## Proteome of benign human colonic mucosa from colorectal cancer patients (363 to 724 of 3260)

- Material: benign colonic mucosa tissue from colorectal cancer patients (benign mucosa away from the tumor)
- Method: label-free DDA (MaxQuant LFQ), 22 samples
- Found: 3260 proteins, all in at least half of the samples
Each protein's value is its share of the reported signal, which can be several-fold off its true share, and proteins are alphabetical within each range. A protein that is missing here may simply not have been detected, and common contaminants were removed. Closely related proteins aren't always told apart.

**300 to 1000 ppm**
- A0A1W2PNV4 Actin-related protein 2/3 complex subunit 1A
- A8K3D0 Septin
- ABHD14B Putative protein-lysine deacylase ABHD14B
- ACAA1 3-ketoacyl-CoA thiolase, peroxisomal
- ACSL5 Long-chain-fatty-acid--CoA ligase 5
- ACTA2 Actin, aortic smooth muscle
- AHCY Adenosylhomocysteinase
- AHCYL2 Adenosylhomocysteinase 3
- AIFM1 Apoptosis-inducing factor 1, mitochondrial
- AKR1B1 Aldo-keto reductase family 1 member B1
- AKR1B10 Aldo-keto reductase family 1 member B10
- ALDH7A1 Alpha-aminoadipic semialdehyde dehydrogenase
- ANXA11 Annexin A11
- AOC3 Amine oxidase [copper-containing] 3
- AP2B1 AP-2 complex subunit beta
- APEX1 DNA repair nuclease/redox regulator APEX1
- APOH Beta-2-glycoprotein 1
- ARCN1 Coatomer subunit delta
- ARPC3 Actin-related protein 2/3 complex subunit 3
- ASS1 Argininosuccinate synthase
- ATP2A2 Sarcoplasmic/endoplasmic reticulum calcium ATPase 2
- ATP5F1C ATP synthase F(1) complex subunit gamma, mitochondrial
- ATP5MF ATP synthase F(0) complex subunit f, mitochondrial
- B2R659 Peroxisomal multifunctional enzyme type 2
- B4DLN1 Mitochondrial dicarboxylate carrier
- BDH1 D-beta-hydroxybutyrate dehydrogenase, mitochondrial
- CAPG Macrophage-capping protein
- CAV1 Caveolin-1
- CCT3 T-complex protein 1 subunit gamma
- CCT4 T-complex protein 1 subunit delta
- CCT7 T-complex protein 1 subunit eta
- CCT8 T-complex protein 1 subunit theta
- CDC42 Cell division control protein 42 homolog
- CDH1 Cadherin-1
- CFI Complement factor I
- CMBL Carboxymethylenebutenolidase homolog
- COL1A1 Collagen alpha-1(I) chain
- COL1A1
- COMT Catechol O-methyltransferase
- COPB2 Coatomer subunit beta'
- CORO1B Coronin-1B
- COX1 Cytochrome c oxidase subunit 1
- COX5A Cytochrome c oxidase subunit 5A, mitochondrial
- CPT2 Carnitine O-palmitoyltransferase 2, mitochondrial
- CSE1L Exportin-2
- CSRP1 Cysteine and glycine-rich protein 1
- CTSC Dipeptidyl peptidase 1
- CYB5R3 NADH-cytochrome b5 reductase 3
- DBI Acyl-CoA-binding protein
- DDAH1 N(G),N(G)-dimethylarginine dimethylaminohydrolase 1
- DDAH2 Putative hydrolase DDAH2
- DDT/DDTL D-dopachrome decarboxylase
- DDX1 ATP-dependent RNA helicase DDX1
- DDX17 Probable ATP-dependent RNA helicase DDX17
- DECR1 2,4-dienoyl-CoA reductase [(3E)-enoyl-CoA-producing], mitochondrial
- DKFZp686C11235 Uncharacterized protein DKFZp686C11235
- DLAT Dihydrolipoyllysine-residue acetyltransferase component of pyruvate dehydrogenase complex, mitochondrial
- DLD Dihydrolipoyl dehydrogenase, mitochondrial
- DNM2 Dynamin-2
- DPP3 Dipeptidyl peptidase 3
- DPT Dermatopontin
- DPYSL3 Dihydropyrimidinase-related protein 3
- ECI1 Enoyl-CoA delta isomerase 1, mitochondrial
- EEF1D Elongation factor 1-delta
- EIF3A Eukaryotic translation initiation factor 3 subunit A
- EMILIN1 EMILIN-1
- EPB41L2 Band 4.1-like protein 2
- EPHX1 Epoxide hydrolase 1
- EPHX2 Bifunctional epoxide hydrolase 2
- ERP44 Endoplasmic reticulum resident protein 44
- F2 Prothrombin
- FAM3D Protein FAM3D
- FKBP1A Peptidyl-prolyl cis-trans isomerase FKBP1A
- FLNC Filamin-C
- GCN1 Stalled ribosome sensor GCN1
- GLO1 Lactoylglutathione lyase
- GLOD4 Glyoxalase domain-containing protein 4
- GPA33 Cell surface A33 antigen
- GSTO1 Glutathione S-transferase omega-1
- H1-0 Histone H1.0
- HDLBP Vigilin
- HEXB Beta-hexosaminidase subunit beta
- HNRNPAB Heterogeneous nuclear ribonucleoprotein A/B
- HNRNPC Heterogeneous nuclear ribonucleoproteins C1/C2
- HNRNPF Heterogeneous nuclear ribonucleoprotein F
- HNRNPH1 Heterogeneous nuclear ribonucleoprotein H
- HNRNPUL2 Heterogeneous nuclear ribonucleoprotein U-like protein 2
- HSD17B10 3-hydroxyacyl-CoA dehydrogenase type-2
- HSPA4 Heat shock 70 kDa protein 4
- HSPB6 Heat shock protein beta-6
- HSPE1 10 kDa heat shock protein, mitochondrial
- IDH3A Isocitrate dehydrogenase [NAD] subunit alpha, mitochondrial
- IGHG3 Immunoglobulin heavy constant gamma 3
- IGHG4 Immunoglobulin heavy constant gamma 4
- ILF3 Interleukin enhancer-binding factor 3
- ITGB4 Integrin beta-4
- ITIH2 Inter-alpha-trypsin inhibitor heavy chain H2
- KNG1 Kininogen-1
- LAMA5 Laminin subunit alpha-5
- LAMB2 Laminin subunit beta-2
- LAMC1 Laminin subunit gamma-1
- LASP1 LIM and SH3 domain protein 1
- LGALS3BP Galectin-3-binding protein
- LIMA1 LIM domain and actin-binding protein 1
- LMNB2 Lamin-B2
- LONP1 Lon protease homolog, mitochondrial
- LRBA Lipopolysaccharide-responsive and beige-like anchor protein
- LTA4H Leukotriene A-4 hydrolase
- MAP4 Microtubule-associated protein 4
- MARCKS Myristoylated alanine-rich C-kinase substrate
- MATR3 Matrin-3
- MDH1 Malate dehydrogenase, cytoplasmic
- ME2 NAD-dependent malic enzyme, mitochondrial
- MGST3 Glutathione S-transferase 3, mitochondrial
- MOB4 MOB-like protein phocein
- MPST 3-mercaptopyruvate sulfurtransferase
- MTCH2 Mitochondrial carrier homolog 2
- MTHFD1 C-1-tetrahydrofolate synthase, cytoplasmic
- MYL9 Myosin regulatory light polypeptide 9
- MYLK Myosin light chain kinase, smooth muscle
- MYOF Myoferlin
- NAMPT Nicotinamide phosphoribosyltransferase
- NAPRT Nicotinate phosphoribosyltransferase
- NDUFA9 NADH dehydrogenase [ubiquinone] 1 alpha subcomplex subunit 9, mitochondrial
- NDUFS3 NADH dehydrogenase [ubiquinone] iron-sulfur protein 3, mitochondrial
- NDUFV1 NADH dehydrogenase [ubiquinone] flavoprotein 1, mitochondrial
- NID1 Nidogen-1
- NMES1 Normal mucosa of esophagus-specific gene 1 protein
- NNT NAD(P) transhydrogenase, mitochondrial
- NUMA1 Nuclear mitotic apparatus protein 1
- ORM2 Alpha-1-acid glycoprotein 2
- PA2G4 Proliferation-associated protein 2G4
- PARP1 Poly [ADP-ribose] polymerase 1
- PCCB Propionyl-CoA carboxylase beta chain, mitochondrial
- PDCD4 Programmed cell death protein 4
- PDHB Pyruvate dehydrogenase E1 component subunit beta, mitochondrial
- PGLS 6-phosphogluconolactonase
- PHPT1 14 kDa phosphohistidine phosphatase
- PKP2 Plakophilin-2
- PLG Plasminogen
- PLIN3 Perilipin-3
- PNP Purine nucleoside phosphorylase
- PPA2 Inorganic pyrophosphatase 2, mitochondrial
- PRDX4 Peroxiredoxin-4
- PREP Prolyl endopeptidase
- PRKAR2A cAMP-dependent protein kinase type II-alpha regulatory subunit
- PRKCSH Glucosidase 2 subunit beta
- PSMA1 Proteasome subunit alpha type-1
- PSMA2 Proteasome subunit alpha type-2
- PSMA7 Proteasome subunit alpha type-7
- PSMD2 26S proteasome non-ATPase regulatory subunit 2
- PTBP1 Polypyrimidine tract-binding protein 1
- QARS1 Glutamine--tRNA ligase
- RAB11B Ras-related protein Rab-11B
- RAB7A Ras-related protein Rab-7a
- RAC1/RAC3 Ras-related C3 botulinum toxin substrate 1
- RAD23B UV excision repair protein RAD23 homolog B
- RAN GTP-binding nuclear protein Ran
- RHOA Transforming protein RhoA
- RNPEP Aminopeptidase B
- RPL10 Large ribosomal subunit protein uL16
- RPL13 Large ribosomal subunit protein eL13
- RPL4 Large ribosomal subunit protein uL4
- RPL5 Large ribosomal subunit protein uL18
- RPL7 Large ribosomal subunit protein uL30
- RPL8 Large ribosomal subunit protein uL2
- RPL9 Large ribosomal subunit protein uL6
- RPS11 Small ribosomal subunit protein uS17
- RPS12 Small ribosomal subunit protein eS12
- RPS13 Small ribosomal subunit protein uS15
- RPS18 Small ribosomal subunit protein uS13
- RPS27A Ubiquitin-ribosomal protein eS31 fusion protein
- RPS5 Small ribosomal subunit protein uS7
- RPS8 Small ribosomal subunit protein eS8
- RPS9 Small ribosomal subunit protein uS4
- SAMHD1 Deoxynucleoside triphosphate triphosphohydrolase SAMHD1
- SARS1 Serine--tRNA ligase, cytoplasmic
- SCAMP1 Secretory carrier-associated membrane protein 1
- SCP2 Sterol carrier protein 2
- SEC31A Protein transport protein Sec31A
- SEPTIN2 Septin-2
- SERPINA3 Alpha-1-antichymotrypsin
- SERPINB1 Leukocyte elastase inhibitor
- SERPINB6 Serpin B6
- SERPINC1 Antithrombin-III
- SERPINH1 Serpin H1
- SF3B1 Splicing factor 3B subunit 1
- SIAE Sialate O-acetylesterase
- SLC25A24 Mitochondrial adenyl nucleotide antiporter SLC25A24
- SLC25A3 Solute carrier family 25 member 3
- SLC25A5 ADP/ATP translocase 2
- SLC4A1 Band 3 anion transport protein
- SLC4A4 Electrogenic sodium bicarbonate cotransporter 1
- SRSF1 Serine/arginine-rich splicing factor 1
- STIP1 Stress-induced-phosphoprotein 1
- SUB1 Activated RNA polymerase II transcriptional coactivator p15
- SULT1B1 Sulfotransferase 1B1
- SYNCRIP Heterogeneous nuclear ribonucleoprotein Q
- TALDO1 Transaldolase
- TCP1 T-complex protein 1 subunit alpha
- TGM2 Protein-glutamine gamma-glutamyltransferase 2
- TMOD3 Tropomodulin-3
- TNXB Tenascin XB
- TPP1 Tripeptidyl-peptidase 1
- TSPO Translocator protein
- TTC38 Tetratricopeptide repeat protein 38
- UBE2N Ubiquitin-conjugating enzyme E2 N
- UQCRFS1/UQCRFS1P1 Cytochrome b-c1 complex subunit Rieske, mitochondrial
- USP5 Ubiquitin carboxyl-terminal hydrolase 5
- VARS1 Valine--tRNA ligase
- VPS35 Vacuolar protein sorting-associated protein 35
- WARS1 Tryptophan--tRNA ligase, cytoplasmic
- YWHAB 14-3-3 protein beta/alpha
- YWHAH 14-3-3 protein eta
- YWHAQ 14-3-3 protein theta

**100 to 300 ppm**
- A8K413 NADH dehydrogenase [ubiquinone] 1 alpha subcomplex subunit 10, mitochondrial
- AARS1 Alanine--tRNA ligase, cytoplasmic
- ABHD11 sn-1-specific diacylglycerol lipase ABHD11
- ACADM Medium-chain specific acyl-CoA dehydrogenase, mitochondrial
- ACLY ATP-citrate synthase
- ACOT2 Acyl-coenzyme A thioesterase 2, mitochondrial
- ACSS2 Acetyl-coenzyme A synthetase, cytoplasmic
- ADD1 Alpha-adducin
- AHSG Alpha-2-HS-glycoprotein
- AK3 GTP:AMP phosphotransferase AK3, mitochondrial
- ALAD Delta-aminolevulinic acid dehydratase
- ALDH18A1 Delta-1-pyrroline-5-carboxylate synthase
- ALDH6A1 Methylmalonate-semialdehyde/malonate-semialdehyde dehydrogenase [acylating], mitochondrial
- ALDH9A1 4-trimethylaminobutyraldehyde dehydrogenase
- AP1B1 AP-1 complex subunit beta-1
- ARF4 ADP-ribosylation factor 4
- ATP5PF ATP synthase peripheral stalk subunit F6, mitochondrial
- ATP6V1A V-type proton ATPase catalytic subunit A
- ATPAF1 ATP synthase mitochondrial F1 complex assembly factor 1
- B2M Beta-2-microglobulin
- B3KS36 Large ribosomal subunit protein uL3
- BANF1 Barrier-to-autointegration factor
- BSG Basigin
- CAMK2D Calcium/calmodulin-dependent protein kinase type II subunit delta
- CAPZA1 F-actin-capping protein subunit alpha-1
- CAST Calpastatin
- CES1 Liver carboxylesterase 1
- CNN1 Calponin-1
- COL18A1 Collagen alpha-1(XVIII) chain
- COTL1 Coactosin-like protein
- COX6C Cytochrome c oxidase subunit 6C
- COX7A2 Cytochrome c oxidase subunit 7A2, mitochondrial
- CPA3 Mast cell carboxypeptidase A
- CPT1A Carnitine O-palmitoyltransferase 1, liver isoform
- CTTN Src substrate cortactin
- CUTA Protein CutA
- DARS1 Aspartate--tRNA ligase, cytoplasmic
- DCTN1 Dynactin subunit 1
- DDB1 DNA damage-binding protein 1
- DDOST Dolichyl-diphosphooligosaccharide--protein glycosyltransferase 48 kDa subunit
- DDX3X ATP-dependent RNA helicase DDX3X
- DHX15 ATP-dependent RNA helicase DHX15
- DLST Dihydrolipoyllysine-residue succinyltransferase component of 2-oxoglutarate dehydrogenase complex, mitochondrial
- EEF1B2 Elongation factor 1-beta
- EFHD2 EF-hand domain-containing protein D2
- EIF3B Eukaryotic translation initiation factor 3 subunit B
- EIF4A2 Eukaryotic initiation factor 4A-II
- ENTPD5 Nucleoside diphosphate phosphatase ENTPD5
- ERAP1 Endoplasmic reticulum aminopeptidase 1
- ERLIN2 Erlin-2
- ESYT1 Extended synaptotagmin-1
- FKBP2 Peptidyl-prolyl cis-trans isomerase FKBP2
- FKBP4 Peptidyl-prolyl cis-trans isomerase FKBP4
- FLII Protein flightless-1 homolog
- FUBP1 Far upstream element-binding protein 1
- GART Trifunctional purine biosynthetic protein adenosine-3
- GATD3 Glutamine amidotransferase class 1 domain containing 3
- GNAI2 Guanine nucleotide-binding protein G(i) subunit alpha-2
- GNB2 Guanine nucleotide-binding protein G(I)/G(S)/G(T) subunit beta-2
- GPD2 Glycerol-3-phosphate dehydrogenase, mitochondrial
- GRHPR Glyoxylate reductase/hydroxypyruvate reductase
- GSS Glutathione synthetase
- H1-2 Histone H1.2
- H2AZ2/H2AZ1 Histone H2A.V
- HDGF Hepatoma-derived growth factor
- HIBCH 3-hydroxyisobutyryl-CoA hydrolase, mitochondrial
- HK1 Hexokinase-1
- HNRNPR Heterogeneous nuclear ribonucleoprotein R
- HNRNPUL1 Heterogeneous nuclear ribonucleoprotein U-like protein 1
- HRG Histidine-rich glycoprotein
- HSD17B11 Estradiol 17-beta-dehydrogenase 11
- HSD17B12 Very-long-chain 3-oxoacyl-CoA reductase
- IARS2 Isoleucine--tRNA ligase, mitochondrial
- ILK Scaffold protein ILK
- ISOC2 Isochorismatase domain-containing protein 2
- ITGB1 Integrin beta-1
- ITIH4 Inter-alpha-trypsin inhibitor heavy chain H4
- IVD Isovaleryl-CoA dehydrogenase, mitochondrial
- KCTD12 BTB/POZ domain-containing protein KCTD12
- KHSRP Far upstream element-binding protein 2
- KTN1 Kinectin
- LAMA4 Laminin subunit alpha-4
- LAMB1 Laminin subunit beta-1
- LARS1 Leucine--tRNA ligase, cytoplasmic
- LGALS1 Galectin-1
- LMAN2 Vesicular integral-membrane protein VIP36
- LYPLA1 Acyl-protein thioesterase 1
- MACROH2A1 Core histone macro-H2A.1
- MAPK1 Mitogen-activated protein kinase 1
- MIF Macrophage migration inhibitory factor
- MISP Mitotic interactor and substrate of PLK1
- MTPN Myotrophin
- MYL12B Myosin regulatory light chain 12B
- MYO1A Unconventional myosin-Ia
- NARS1 Asparagine--tRNA ligase, cytoplasmic
- NDRG2 Protein NDRG2
- NIBAN2 Protein Niban 2
- NIPSNAP1 Protein NipSnap homolog 1
- NSF Vesicle-fusing ATPase
- NUCB1 Nucleobindin-1
- NUDT21 Cleavage and polyadenylation specificity factor subunit 5
- PAFAH1B2 Platelet-activating factor acetylhydrolase IB subunit alpha2
- PCBP2 Poly(rC)-binding protein 2
- PCCA Propionyl-CoA carboxylase alpha chain, mitochondrial
- PCMT1 Protein-L-isoaspartate(D-aspartate) O-methyltransferase
- PDLIM5 PDZ and LIM domain protein 5
- PDXK Pyridoxal kinase
- PGM5 Phosphoglucomutase-like protein 5
- POF1B Protein POF1B
- PRPF8 Pre-mRNA-processing-splicing factor 8
- PSMA5 Proteasome subunit alpha type-5
- PSMC4 26S proteasome regulatory subunit 6B
- PSMD1 26S proteasome non-ATPase regulatory subunit 1
- PYCARD Apoptosis-associated speck-like protein containing a CARD
- RARS1 Arginine--tRNA ligase, cytoplasmic
- RNASE3 Eosinophil cationic protein
- RPL10A Large ribosomal subunit protein uL1
- RPL11 Large ribosomal subunit protein uL5
- RPL12 Large ribosomal subunit protein uL11
- RPL15 Large ribosomal subunit protein eL15
- RPL22 Large ribosomal subunit protein eL22
- RPL23A Large ribosomal subunit protein uL23
- RPS16 Small ribosomal subunit protein uS9
- RPS19 Small ribosomal subunit protein eS19
- RPS2 Small ribosomal subunit protein uS5
- RPS20 Small ribosomal subunit protein uS10
- RPS6 Small ribosomal subunit protein eS6
- RTCB RNA-splicing ligase RtcB homolog
- S100A10 Protein S100-A10
- SEC23B Protein transport protein Sec23B
- SEPTIN11 Septin-11
- SEPTIN9 Septin-9
- SLC7A5 Large neutral amino acids transporter small subunit 1
- SNRNP200 U5 small nuclear ribonucleoprotein 200 kDa helicase
- SSB Lupus La protein
- STOML2 Stomatin-like protein 2, mitochondrial
- TES Testin
- TGFB1I1 Transforming growth factor beta-1-induced transcript 1 protein
- TGFBI Transforming growth factor-beta-induced protein ig-h3
- TRIM28 Transcription intermediary factor 1-beta
- TUBB6 Tubulin beta-6 chain
- UBE2V1 Ubiquitin-conjugating enzyme E2 variant 1
- UQCRB Cytochrome b-c1 complex subunit 7
- USO1 General vesicular transport factor p115
- VAT1 Synaptic vesicle membrane protein VAT-1 homolog
- VTN Vitronectin
- XPNPEP1 Xaa-Pro aminopeptidase 1